CELE_T20F10.2 – Si:ch211-1a19.3 in Caenorhabditis elegans

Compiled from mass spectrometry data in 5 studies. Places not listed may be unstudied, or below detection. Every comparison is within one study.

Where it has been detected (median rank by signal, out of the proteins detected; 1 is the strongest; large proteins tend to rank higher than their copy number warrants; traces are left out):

- whole organism [rank 2400 of 4900 (2 studies, 2100 to 2800)]
- young adult [rank 3000 of 5400 (1 study)]

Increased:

- whole adult C. elegans worms | day 15 vs day 1 of adulthood, wild type | 1.8-fold (n=4)

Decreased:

- whole L1 larvae of Caenorhabditis elegans (wild type N2) | UV-B (60 mJ/cm2, 6 h) vs mock treatment | 1.9-fold (n=5)
- whole L1 larvae of Caenorhabditis elegans lin-52(n771) mutants | UV-B (60 mJ/cm2, 6 h) vs mock treatment | 1.9-fold (n=5)